## Tear proteins in patients with versus without persistent eye pain three months after refractive surgery

Adults who had LASIK or PRK gave tears on Schirmer strips three months after surgery. Those still rating their eye pain above 3 on a 0–10 scale were compared with those reporting essentially no pain. Both groups were drawn from two clinics and processed together, so the comparison asks whether the tear fluid of people with lingering post-surgical pain differs in composition.

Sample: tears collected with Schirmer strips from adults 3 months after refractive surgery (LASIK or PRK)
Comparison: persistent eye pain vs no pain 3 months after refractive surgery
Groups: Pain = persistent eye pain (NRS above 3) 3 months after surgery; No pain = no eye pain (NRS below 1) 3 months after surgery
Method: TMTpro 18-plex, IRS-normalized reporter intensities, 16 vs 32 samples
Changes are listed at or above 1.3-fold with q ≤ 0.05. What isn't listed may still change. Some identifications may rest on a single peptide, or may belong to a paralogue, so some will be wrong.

Of 3332 proteins compared, 5 were higher and 1 lower in “Pain” than in “No pain”.

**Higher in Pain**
CYBA (Cytochrome b-245 light chain) — 1.9×, q=0.0009
IGHV5-51 (Immunoglobulin heavy variable 5-51) — 1.6×, q=0.03
CNDP1 (Beta-Ala-His dipeptidase) — 1.6×, q=0.04
PTPRC (Receptor-type tyrosine-protein phosphatase C) — 1.5×, q=0.03
F13A1 (Coagulation factor XIII A chain) — 1.5×, q=0.05

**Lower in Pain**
NME1 (Nucleoside diphosphate kinase A) — 1.4×, q=0.03

Several of the proteins higher with pain come from white blood cells: CYBA is a subunit of the phagocyte NADPH oxidase, PTPRC (CD45) marks all leukocytes, and factor XIII A chain is made mainly by monocytes and macrophages. This points to more immune cells on the ocular surface in patients with pain. The differences are modest, and each sample comes from a different person.